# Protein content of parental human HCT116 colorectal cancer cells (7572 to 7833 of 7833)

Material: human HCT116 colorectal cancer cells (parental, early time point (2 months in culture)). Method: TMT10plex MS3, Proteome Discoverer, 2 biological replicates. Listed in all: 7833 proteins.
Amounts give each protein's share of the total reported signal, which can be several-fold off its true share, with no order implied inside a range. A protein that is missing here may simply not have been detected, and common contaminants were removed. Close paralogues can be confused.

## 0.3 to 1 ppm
  AASS – Alpha-aminoadipic semialdehyde synthase, mitochondrial
  ABCC10 – ATP-binding cassette sub-family C member 10
  ADARB1 – Double-stranded RNA-specific editase 1
  ADORA2B – Adenosine receptor A2b
  AFG1L – AFG1-like ATPase
  ALS2CL – ALS2 C-terminal-like protein
  AMOT – Angiomotin
  AMOTL1 – Angiomotin-like protein 1
  ANKH – Mineralization regulator ANKH
  ANKRD2 – Ankyrin repeat domain-containing protein 2
  ANKRD49 – Ankyrin repeat domain-containing protein 49
  ANKS1B – Ankyrin repeat and sterile alpha motif domain-containing protein 1B
  ANXA10 – Annexin A10
  AP1S2 – AP-1 complex subunit sigma-2
  APOBEC3A – DNA dC->dU-editing enzyme APOBEC-3A
  ARHGEF26 – Rho guanine nucleotide exchange factor 26
  ASNSD1 – Asparagine synthetase domain-containing protein 1
  ATG9B – Autophagy-related protein 9B
  BDP1 – Transcription factor TFIIIB component B'' homolog
  CA8 – Carbonic anhydrase-related protein
  CCDC18 – Coiled-coil domain-containing protein 18
  CCN2 – CCN family member 2
  CCNE1 – G1/S-specific cyclin-E1
  CD82 – CD82 antigen
  CDK18 – Cyclin-dependent kinase 18
  CELSR1 – Cadherin EGF LAG seven-pass G-type receptor 1
  CEND1 – Cell cycle exit and neuronal differentiation protein 1
  CENPN – Centromere protein N
  CEP120 – Centrosomal protein of 120 kDa
  CEP68 – Centrosomal protein of 68 kDa
  CEP72 – Centrosomal protein of 72 kDa
  CEP76 – Centrosomal protein of 76 kDa
  CERS4 – Ceramide synthase 4
  CGNL1 – Cingulin-like protein 1
  CLCN2 – Chloride channel protein 2
  CNOT6L – CCR4-NOT transcription complex subunit 6-like
  CNPY4 – Protein canopy homolog 4
  CNTNAP1 – Contactin-associated protein 1
  CORO2B – Coronin-2B
  CRAMP1 – Protein cramped-like
  CREBZF – CREB/ATF bZIP transcription factor
  CRY2 – Cryptochrome-2
  CSGALNACT2 – Chondroitin sulfate N-acetylgalactosaminyltransferase 2
  CTDSPL – CTD small phosphatase-like protein
  CTNNA2 – Catenin alpha-2
  DBF4 – Protein DBF4 homolog A
  DCLRE1C – Protein artemis
  DDX60 – Probable ATP-dependent RNA helicase DDX60
  DNM1 – Dynamin-1
  DZIP3 – E3 ubiquitin-protein ligase DZIP3
  E2F5 – Transcription factor E2F5
  EEIG2 – EEIG family member 2
  EFNB2 – Ephrin-B2
  ELAC1 – Zinc phosphodiesterase ELAC protein 1
  ENDOV – Endonuclease V
  ETNK2 – Ethanolamine kinase 2
  EURL – Protein EURL homolog
  EXPH5 – Exophilin-5
  FBRSL1 – Fibrosin-1-like protein
  FBXL4 – F-box/LRR-repeat protein 4
  FBXL8 – F-box/LRR-repeat protein 8
  FBXO17 – F-box only protein 17
  FEM1A – Protein fem-1 homolog A
  FGF2 – Fibroblast growth factor 2
  FNIP1 – Folliculin-interacting protein 1
  FOXM1 – Forkhead box protein M1
  FOXO1 – Forkhead box protein O1
  FRMD8P1 – Putative FERM domain-containing protein FRMD8P1
  GALNT14 – Polypeptide N-acetylgalactosaminyltransferase 14
  GATA6 – Transcription factor GATA-6
  GEMIN7 – Gem-associated protein 7
  GFAP – Glial fibrillary acidic protein
  GLI4 – Zinc finger protein GLI4
  GPC6 – Glypican-6
  GRK3 – G protein-coupled receptor kinase 3
  GYS2 – Glycogen [starch] synthase, liver
  HEXD – Hexosaminidase D
  HSP90AB3P – Putative heat shock protein HSP 90-beta-3
  HSPA1L – Heat shock 70 kDa protein 1-like
  IFT70B – Intraflagellar transport protein 70B
  IGF2BP1 – Insulin-like growth factor 2 mRNA-binding protein 1
  ING4 – Inhibitor of growth protein 4
  INPP5E – Phosphatidylinositol polyphosphate 5-phosphatase type IV
  ISL2 – Insulin gene enhancer protein ISL-2
  ITGB8 – Integrin beta-8
  JRKL – Jerky protein homolog-like
  JUN – Transcription factor Jun
  KBTBD11 – Kelch repeat and BTB domain-containing protein 11
  KCTD12 – BTB/POZ domain-containing protein KCTD12
  KCTD20 – BTB/POZ domain-containing protein KCTD20
  KIAA0513 – Uncharacterized protein KIAA0513
  KIFC3 – Kinesin-like protein KIFC3
  KLF4 – Krueppel-like factor 4
  KLHL15 – Kelch-like protein 15
  KLK6 – Kallikrein-6
  KMT2C – Histone-lysine N-methyltransferase 2C
  L1RE1 – LINE-1 retrotransposable element ORF1 protein
  LAMA5 – Laminin subunit alpha-5
  LETM2 – LETM1 domain-containing protein LETM2, mitochondrial
  LRFN1 – Leucine-rich repeat and fibronectin type III domain-containing protein 1
  LRP10 – Low-density lipoprotein receptor-related protein 10
  LRRC45 – Leucine-rich repeat-containing protein 45
  LZTS1 – Leucine zipper putative tumor suppressor 1
  MAP3K3 – Mitogen-activated protein kinase kinase kinase 3
  MAPK8IP3 – C-Jun-amino-terminal kinase-interacting protein 3
  MAPKBP1 – Mitogen-activated protein kinase-binding protein 1
  MARCHF7 – E3 ubiquitin-protein ligase MARCHF7
  MARK4 – MAP/microtubule affinity-regulating kinase 4
  MAST3 – Microtubule-associated serine/threonine-protein kinase 3
  MBOAT2 – Membrane-bound glycerophospholipid O-acyltransferase 2
  METTL25 – Probable methyltransferase-like protein 25
  MFSD6 – Major facilitator superfamily domain-containing protein 6
  MINDY2 – Ubiquitin carboxyl-terminal hydrolase MINDY-2
  MOCS1 – Molybdenum cofactor biosynthesis protein 1
  MSL3 – MSL complex subunit 3
  MSL3B – MSL complex subunit 3B
  MT1F – Metallothionein-1F
  MTF1 – Metal regulatory transcription factor 1
  NAPB – Beta-soluble NSF attachment protein
  NBEAL1 – Neurobeachin-like protein 1
  NDOR1 – NADPH-dependent diflavin oxidoreductase 1
  NFIX – Nuclear factor 1 X-type
  NGFR – Tumor necrosis factor receptor superfamily member 16
  NOTCH3 – Neurogenic locus notch homolog protein 3
  OASL – 2'-5'-oligoadenylate synthase-like protein
  ORMDL3 – ORM1-like protein 3
  OSGIN2 – Oxidative stress-induced growth inhibitor 2
  OTULINL – Inactive ubiquitin thioesterase OTULINL
  PACRGL – PACRG-like protein
  PAGR1 – PAXIP1-associated glutamate-rich protein 1
  PAXIP1 – PAX-interacting protein 1
  PCDH1 – Protocadherin-1
  PCSK9 – Proprotein convertase subtilisin/kexin type 9
  PHLPP1 – PH domain leucine-rich repeat-containing protein phosphatase 1
  PJA1 – E3 ubiquitin-protein ligase Praja-1
  PLCL2 – Inactive phospholipase C-like protein 2
  PLEKHA2 – Pleckstrin homology domain-containing family A member 2
  PLEKHA3 – Pleckstrin homology domain-containing family A member 3
  PLEKHA6 – Pleckstrin homology domain-containing family A member 6
  PLEKHA7 – Pleckstrin homology domain-containing family A member 7
  PRKCG – Protein kinase C gamma type
  PRKCQ – Protein kinase C theta type
  PROS1 – Vitamin K-dependent protein S
  PRR36 – Proline-rich protein 36
  PSEN2 – Presenilin-2
  PTPN13 – Tyrosine-protein phosphatase non-receptor type 13
  PTPN18 – Tyrosine-protein phosphatase non-receptor type 18
  PTPRS – Receptor-type tyrosine-protein phosphatase S
  PTPRU – Receptor-type tyrosine-protein phosphatase U
  PWWP2B – PWWP domain-containing protein 2B
  R3HCC1L – Coiled-coil domain-containing protein R3HCC1L
  RAB36 – Ras-related protein Rab-36
  RAB40C – Ras-related protein Rab-40C
  RALGAPA2 – Ral GTPase-activating protein subunit alpha-2
  RFXAP – Regulatory factor X-associated protein
  RIPK4 – Receptor-interacting serine/threonine-protein kinase 4
  RPL3L – Ribosomal protein uL3-like
  RTN4RL2 – Reticulon-4 receptor-like 2
  SASH1 – SAM and SH3 domain-containing protein 1
  SBNO2 – Protein strawberry notch homolog 2
  SEC61A2 – Protein transport protein Sec61 subunit alpha isoform 2
  SFR1 – Swi5-dependent recombination DNA repair protein 1 homolog
  SH2B1 – SH2B adapter protein 1
  SIMC1 – SUMO-interacting motif-containing protein 1
  SIX5 – Homeobox protein SIX5
  SLC1A3 – Excitatory amino acid transporter 1
  SLC41A1 – Solute carrier family 41 member 1
  SMPD1 – Sphingomyelin phosphodiesterase
  SNX33 – Sorting nexin-33
  SOX11 – Transcription factor SOX-11
  SOX12 – Transcription factor SOX-12
  SPATA20 – Spermatogenesis-associated protein 20
  SPIDR – DNA repair-scaffolding protein
  SPNS1 – Protein spinster homolog 1
  SPOPL – Speckle-type POZ protein-like
  SPRED2 – Sprouty-related, EVH1 domain-containing protein 2
  SPRTN – DNA-dependent metalloprotease SPRTN
  ST13P4 – Putative protein FAM10A4
  STRIP2 – Striatin-interacting protein 2
  SUGCT – Succinyl-CoA:glutarate CoA-transferase
  TCF7 – Transcription factor 7
  TEC – Tyrosine-protein kinase Tec
  TENT4A – Terminal nucleotidyltransferase 4A
  THAP11 – THAP domain-containing protein 11
  THTPA – Thiamine-triphosphatase
  TIGD2 – Tigger transposable element-derived protein 2
  TMCC3 – Transmembrane and coiled-coil domain protein 3
  TMEM98 – Transmembrane protein 98
  TNFAIP1 – BTB/POZ domain-containing adapter for CUL3-mediated RhoA degradation protein 2
  TNFRSF6B – Tumor necrosis factor receptor superfamily member 6B
  TNKS – Poly [ADP-ribose] polymerase tankyrase-1
  TRDMT1 – tRNA (cytosine(38)-C(5))-methyltransferase
  TRIM68 – E3 ubiquitin-protein ligase TRIM68
  TRPM7 – Transient receptor potential cation channel subfamily M member 7
  TTLL4 – Tubulin monoglutamylase TTLL4
  UBN1 – Ubinuclein-1
  UBTD2 – Ubiquitin domain-containing protein 2
  USP27X – Ubiquitin carboxyl-terminal hydrolase 27
  USP31 – Ubiquitin carboxyl-terminal hydrolase 31
  WDR24 – GATOR2 complex protein WDR24
  YIF1A – Protein YIF1A
  ZC3H12A – Endoribonuclease ZC3H12A
  ZCCHC14 – Zinc finger CCHC domain-containing protein 14
  ZDHHC18 – Palmitoyltransferase ZDHHC18
  ZDHHC2 – Palmitoyltransferase ZDHHC2
  ZFP64 – Zinc finger protein 64
  ZNF12 – Zinc finger protein 12
  ZNF174 – Zinc finger protein 174
  ZNF215 – Zinc finger protein 215
  ZNF267 – Zinc finger protein 267
  ZNF268 – Zinc finger protein 268
  ZNF302 – Zinc finger protein 302
  ZNF33B – Zinc finger protein 33B
  ZNF443 – Zinc finger protein 443
  ZNF445 – Zinc finger protein 445
  ZNF513 – Zinc finger protein 513
  ZNF518A – Zinc finger protein 518A
  ZNF561 – Zinc finger protein 561
  ZNF620 – Zinc finger protein 620
  ZNF624 – Zinc finger protein 624
  ZNF672 – Zinc finger protein 672
  ZNF703 – Zinc finger protein 703
  ZNF714 – Zinc finger protein 714
  ZNF766 – Zinc finger protein 766
  ZNF8 – Zinc finger protein 8
  ZNF845 – Zinc finger protein 845
  ZNRF1 – E3 ubiquitin-protein ligase ZNRF1
  ZSCAN25 – Zinc finger and SCAN domain-containing protein 25
  ZSCAN31 – Zinc finger and SCAN domain-containing protein 31

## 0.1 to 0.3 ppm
  ABRACL – Costars family protein ABRACL
  ANKRD13D – Ankyrin repeat domain-containing protein 13D
  ATXN7L1 – Ataxin-7-like protein 1
  BCL2L15 – Bcl-2-like protein 15
  CCDC102A – Coiled-coil domain-containing protein 102A
  CRIM1 – Cysteine-rich motor neuron 1 protein
  DMWD – Dystrophia myotonica WD repeat-containing protein
  DNAH5 – Dynein axonemal heavy chain 5
  DUSP6 – Dual specificity protein phosphatase 6
  EVA1C – Protein eva-1 homolog C
  FAAP20 – Fanconi anemia core complex-associated protein 20
  FAM171A2 – Protein FAM171A2
  FBXL20 – F-box/LRR-repeat protein 20
  HLA-DRA – HLA class II histocompatibility antigen, DR alpha chain
  IFIT3 – Interferon-induced protein with tetratricopeptide repeats 3
  JARID2 – Protein Jumonji
  KDM4D – Lysine-specific demethylase 4D
  KDM5B – Lysine-specific demethylase 5B
  LYSMD1 – LysM and putative peptidoglycan-binding domain-containing protein 1
  MEX3B – RNA-binding protein MEX3B
  NCKAP5L – Nck-associated protein 5-like
  NOVA1 – RNA-binding protein Nova-1
  PAX2 – Paired box protein Pax-2
  PHLPP2 – PH domain leucine-rich repeat-containing protein phosphatase 2
  PPP2R5B – Serine/threonine-protein phosphatase 2A 56 kDa regulatory subunit beta isoform
  RBM18 – Probable RNA-binding protein 18
  RBM41 – RNA-binding protein 41
  SNPH – Syntaphilin
  SYNPO – Synaptopodin
  TTC3 – E3 ubiquitin-protein ligase TTC3
  VWDE – von Willebrand factor D and EGF domain-containing protein
  ZNF235 – Zinc finger protein 235
  ZNF236 – Zinc finger protein 236